## Proteins co-purifying with FLAG-tagged YAP from mouse podocytes

Conditionally immortalized mouse podocytes were engineered to carry a single copy of a 3XFLAG-tagged mouse YAP construct, and the bait was pulled down with anti-FLAG beads. Cells expressing a 3XFLAG-tagged Ruby fluorescent protein went through the same procedure as the control. YAP is a transcriptional co-activator held back by the Hippo kinase cascade, and in podocytes it helps keep the cells healthy and is implicated in focal segmental glomerulosclerosis.

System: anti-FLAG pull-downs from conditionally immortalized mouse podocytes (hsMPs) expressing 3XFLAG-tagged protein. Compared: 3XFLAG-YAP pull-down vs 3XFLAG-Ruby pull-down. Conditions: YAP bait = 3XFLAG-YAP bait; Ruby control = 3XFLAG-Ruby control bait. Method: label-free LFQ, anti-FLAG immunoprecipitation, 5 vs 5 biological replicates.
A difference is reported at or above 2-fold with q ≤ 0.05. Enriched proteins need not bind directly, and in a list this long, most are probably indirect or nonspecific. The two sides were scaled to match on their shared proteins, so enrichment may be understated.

Of 350 proteins tested, 126 were enriched.

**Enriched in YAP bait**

| Gene | Accession | Name | Factor | Consistent replicates |
| --- | --- | --- | --- | --- |
| Hspg2 | Q05793 | Basement membrane-specific heparan sulfate proteoglycan core protein | 280× | 5/5 |
| Ptpn14 | Q62130 | Tyrosine-protein phosphatase non-receptor type 14 | 190× | 5/5 |
| Gvin1 | Q80SU7 | Interferon-induced very large GTPase 1 | 90× | 5/5 |
| Yap1 | P46938 | Transcriptional coactivator YAP1 | 83× | 5/5 |
| Myof | Q69ZN7 | Myoferlin | 62× | 5/5 |
| Mpdz | Q8VBX6 | Multiple PDZ domain protein | 55× | 5/5 |
| Col18a1 | P39061 | Collagen alpha-1(XVIII) chain | 53× | 5/5 |
| Atp2a2 | O55143 | Sarcoplasmic/endoplasmic reticulum calcium ATPase 2 | 42× | 5/5 |
| Tjp1 | P39447 | Tight junction protein 1 | 33× | 5/5 |
| Ywhae | P62259 | 14-3-3 protein epsilon | 28× | 5/5 |
| Amotl2 | Q8K371 | Angiomotin-like protein 2 | 28× | 5/5 |
| Amot | Q8VHG2 | Angiomotin | 25× | 5/5 |
| Ywhaz | P63101 | 14-3-3 protein zeta/delta | 14× | 5/5 |
| Myh10 | Q61879 | Myosin-10 | 9.8× | 5/5 |
| Tmod3 | Q9JHJ0 | Tropomodulin-3 | 9× | 5/5 |
| Irgm1 | Q60766 | Immunity-related GTPase family M protein 1 | 8.2× | 5/5 |
| Ifitm3 | Q9CQW9 | Interferon-induced transmembrane protein 3 | 7.8× | 5/5 |
| Bst2 | Q8R2Q8 | Bone marrow stromal antigen 2 | 7.4× | 5/5 |
| Tpm3 | E9Q7Q3 | Tropomyosin 3, gamma | 7.4× | 5/5 |
| Actn4 | P57780 | Alpha-actinin-4 | 5.1× | 5/5 |
| Myo1c | Q9WTI7 | Unconventional myosin-Ic | 4.3× | 5/5 |
| Stat1 | P42225 | Signal transducer and activator of transcription 1 | 4.3× | 5/5 |
| Tmpo | Q61033 | Lamina-associated polypeptide 2, isoforms alpha/zeta | 4× | 5/5 |
| Hspa8 | P63017 | Heat shock cognate 71 kDa protein | 3.7× | 5/5 |
| Dynll1 | P63168 | Dynein light chain 1, cytoplasmic | 3.3× | 5/5 |
| Hspa5 | P20029 | Endoplasmic reticulum chaperone BiP | 3.2× | 5/5 |
| Iigp1 | Q9QZ85 | Interferon-inducible GTPase 1 | 2.4× | 5/5 |

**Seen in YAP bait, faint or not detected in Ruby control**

| Gene name | Protein id | Name | Replicates detected |
| --- | --- | --- | --- |
| Cgnl1 | Q6AW69 | Cingulin-like protein 1 | 5/5 |
| Amotl1 | Q9D4H4 | Angiomotin-like protein 1 | 5/5 |
| Pals1 | Q9JLB2 | Protein PALS1 | 5/5 |
| Cgn | P59242 | Cingulin | 5/5 |
| Ywhag | P61982 | 14-3-3 protein gamma | 5/5 |
| Lrp2 | A2ARV4 | Low-density lipoprotein receptor-related protein 2 | 5/5 |
| Ywhah | P68510 | 14-3-3 protein eta | 5/5 |
| Pdcd6ip | Q9WU78 | Programmed cell death 6-interacting protein | 5/5 |
| Tjp2 | Q9Z0U1 | Tight junction protein 2 | 5/5 |
| Wwc2 | Q6NXJ0 | Protein WWC2 | 5/5 |
| Lats1 | Q8BYR2 | Serine/threonine-protein kinase LATS1 | 5/5 |
| Tead3 | P70210 | Transcriptional enhancer factor TEF-5 | 5/5 |
| Myo18a | Q9JMH9 | Unconventional myosin-XVIIIa | 5/5 |
| Jcad | Q5DTX6 | Junctional cadherin 5-associated protein | 5/5 |
| Tinagl1 | Q99JR5 | Tubulointerstitial nephritis antigen-like | 5/5 |
| Myo5a | Q99104 | Unconventional myosin-Va | 5/5 |
| Mpeg1 | A1L314 | Macrophage-expressed gene 1 protein | 5/5 |
| Lin7c | O88952 | Protein lin-7 homolog C | 5/5 |
| Tgfbr2 | Q62312 | TGF-beta receptor type-2 | 5/5 |
| Polr2a | P08775 | DNA-directed RNA polymerase II subunit RPB1 | 5/5 |
| Iqgap3 | F8VQ29 | IQ motif containing GTPase activating protein 3 | 5/5 |
| Plekha7 | Q3UIL6 | Pleckstrin homology domain-containing family A member 7 | 5/5 |
| Phldb2 | Q8K1N2 | Pleckstrin homology-like domain family B member 2 | 5/5 |
| Tpm3-rs7 | D3Z2H9 | Tropomyosin 3, related sequence 7 | 5/5 |
| Plod3 | Q9R0E1 | Multifunctional procollagen lysine hydroxylase and glycosyltransferase LH3 | 5/5 |
| Tead4 | Q62296 | Transcriptional enhancer factor TEF-3 | 5/5 |
| Dlg5 | E9Q9R9 | Disks large homolog 5 | 5/5 |
| Ptpn13 | Q64512 | Tyrosine-protein phosphatase non-receptor type 13 | 5/5 |
| Epha2 | Q03145 | Ephrin type-A receptor 2 | 5/5 |
| Specc1l | Q2KN98 | Cytospin-A | 5/5 |
| Nup205 | B9EJ54 | Nucleoporin 205 | 5/5 |
| Nherf2 | Q9JHL1 | Na(+)/H(+) exchange regulatory cofactor NHE-RF2 | 5/5 |
| Sptan1 | P16546 | Spectrin alpha chain, non-erythrocytic 1 | 5/5 |
| Flii | Q9JJ28 | Protein flightless-1 homolog | 5/5 |
| Arpc2 | Q9CVB6 | Actin-related protein 2/3 complex subunit 2 | 5/5 |
| Myo1d | Q5SYD0 | Unconventional myosin-Id | 5/5 |
| Ctnna1 | P26231 | Catenin alpha-1 | 5/5 |
| Capzb | P47757 | F-actin-capping protein subunit beta | 5/5 |
| Nf2 | P46662 | Merlin | 5/5 |
| Ywhab | Q9CQV8 | 14-3-3 protein beta/alpha | 5/5 |
| Lrrfip2 | Q91WK0 | Leucine-rich repeat flightless-interacting protein 2 | 5/5 |
| Nedd4l | Q8CFI0 | E3 ubiquitin-protein ligase NEDD4-like | 5/5 |
| Actr2 | P61161 | Actin-related protein 2 | 5/5 |
| Tp53bp2 | Q8CG79 | Apoptosis-stimulating of p53 protein 2 | 5/5 |
| Gja1 | P23242 | Gap junction alpha-1 protein | 5/5 |
| Dbn1 | Q9QXS6 | Drebrin | 5/5 |
| Gnb2 | P62880 | Guanine nucleotide-binding protein G(I)/G(S)/G(T) subunit beta-2 | 5/5 |
| P4hb | P09103 | Protein disulfide-isomerase | 5/5 |
| Pdlim7 | Q3TJD7 | PDZ and LIM domain protein 7 | 5/5 |
| Colgalt1 | Q8K297 | Procollagen galactosyltransferase 1 | 5/5 |
| Actr3 | Q99JY9 | Actin-related protein 3 | 5/5 |
| Abcf2 | Q99LE6 | ATP-binding cassette sub-family F member 2 | 5/5 |
| Gcn1 | E9PVA8 | Stalled ribosome sensor GCN1 | 5/5 |
| Tead1 | Q3USK5 | TEA domain family member 1 | 5/5 |
| Sptbn1 | Q62261 | Spectrin beta chain, non-erythrocytic 1 | 5/5 |
| Ablim1 | E9Q9C7 | Actin-binding LIM protein 1 | 5/5 |
| Cse1l | Q9ERK4 | Exportin-2 | 4/5 |
| Ndfip1 | Q8R0W6 | NEDD4 family-interacting protein 1 | 5/5 |
| Chmp4b | Q9D8B3 | Charged multivesicular body protein 4b | 5/5 |
| Tsg101 | Q61187 | Tumor susceptibility gene 101 protein | 5/5 |
| Vamp7 | P70280 | Vesicle-associated membrane protein 7 | 5/5 |
| Lima1 | Q9ERG0 | LIM domain and actin-binding protein 1 | 5/5 |
| Tmem59 | Q9QY73 | Transmembrane protein 59 | 5/5 |
| Parp9 | Q8CAS9 | Protein mono-ADP-ribosyltransferase PARP9 | 5/5 |
| Ppp1ca | P62137 | Serine/threonine-protein phosphatase PP1-alpha catalytic subunit | 5/5 |
| Loxl2 | P58022 | Lysyl oxidase homolog 2 | 5/5 |
| Rassf8 | Q8CJ96 | Ras association domain-containing protein 8 | 5/5 |
| P4ha1 | Q60715 | Prolyl 4-hydroxylase subunit alpha-1 | 5/5 |
| Col1a2 | Q01149 | Collagen alpha-2(I) chain | 5/5 |
| Srrm2 | Q8BTI8 | Serine/arginine repetitive matrix protein 2 | 5/5 |
| Kirrel1 | Q80W68 | Kin of IRRE-like protein 1 | 5/5 |
| Actn1 | Q7TPR4 | Alpha-actinin-1 | 5/5 |
| Cav1 | P49817 | Caveolin-1 | 5/5 |
| Ugcg | O88693 | Ceramide glucosyltransferase | 5/5 |
| Ppp1r12a | Q9DBR7 | Protein phosphatase 1 regulatory subunit 12A | 5/5 |
| Wwp2 | Q9DBH0 | NEDD4-like E3 ubiquitin-protein ligase WWP2 | 5/5 |
| Ifitm2 | Q99J93 | Interferon-induced transmembrane protein 2 | 5/5 |
| Jak1 | P52332 | Tyrosine-protein kinase JAK1 | 5/5 |
| Arpc1b | Q9WV32 | Actin-related protein 2/3 complex subunit 1B | 5/5 |
| Sipa1l3 | G3X9J0 | Signal-induced proliferation-associated 1-like protein 3 | 5/5 |
| Arpc4 | P59999 | Actin-related protein 2/3 complex subunit 4 | 5/5 |
| Ndfip2 | Q91ZP6 | NEDD4 family-interacting protein 2 | 4/5 |
| Rnf213 | E9Q555 | E3 ubiquitin-protein ligase RNF213 | 5/5 |
| Ctnnb1 | Q02248 | Catenin beta-1 | 5/5 |
| Plscr1 | Q9JJ00 | Phospholipid scramblase 1 | 5/5 |
| Crybg1 | E9PVP1 | Crystallin beta-gamma domain containing 1 | 5/5 |
| Ptpn21 | Q62136 | Tyrosine-protein phosphatase non-receptor type 21 | 5/5 |
| Sdcbp | O08992 | Syntenin-1 | 5/5 |
| Pkp2 | Q9CQ73 | Plakophilin-2 | 5/5 |
| Wbp2 | P97765 | WW domain-binding protein 2 | 5/5 |
| Tpm4 | Q6IRU2 | Tropomyosin alpha-4 chain | 4/5 |
| 2900026A02Rik | A0A1B0GR85 | RIKEN cDNA 2900026A02 gene | 5/5 |
| Lrp12 | Q8BUJ9 | Low-density lipoprotein receptor-related protein 12 | 5/5 |
| Gprc5a | Q8BHL4 | Retinoic acid-induced protein 3 | 5/5 |
| Pard3 | Q99NH2 | Partitioning defective 3 homolog | 5/5 |
| Ap2m1 | P84091 | AP-2 complex subunit mu | 5/5 |
| Wwc1 | Q5SXA9 | Protein KIBRA | 5/5 |
| Iigp1c | Q3UED7 | Interferon inducible GTPase 1C | 5/5 |
| Ctnnd1 | P30999 | Catenin delta-1 | 5/5 |

Alongside Yap1 itself, the enriched proteins include well-known YAP partners: the angiomotins (Amot, Amotl1, Amotl2), Ptpn14, Lats1, Wwc2, Tead3 and several 14-3-3 proteins. Tight-junction and apical polarity proteins (Tjp1, Tjp2, Cgn, Cgnl1, Pals1) also co-purify, consistent with YAP being held at junctions through angiomotins. Some interferon-induced proteins (Gvin1, Irgm1, Stat1, Bst2) and matrix proteins (Hspg2, Col18a1) are also higher, and these may partly reflect expression differences between separately derived stable lines rather than direct binding.